# Mus musculus Rhomboid-related protein 2 (Rhbdl2)

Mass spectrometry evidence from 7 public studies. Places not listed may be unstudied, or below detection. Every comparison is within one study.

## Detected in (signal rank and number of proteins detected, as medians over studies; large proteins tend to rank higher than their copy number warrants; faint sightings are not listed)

hepatoma cells — no. 3800 of 8600 (1 study)
intestinal epithelial cells — no. 4300 of 7300 (1 study)
colon epithelial cells — no. 4700 of 7700 (1 study)
kidney glomerulus — no. 5000 of 8800 (1 study)
pancreatic islets — no. 5300 of 8500 (2 studies, 5100 to 5500)
colon — no. 6000 of 8800 (1 study)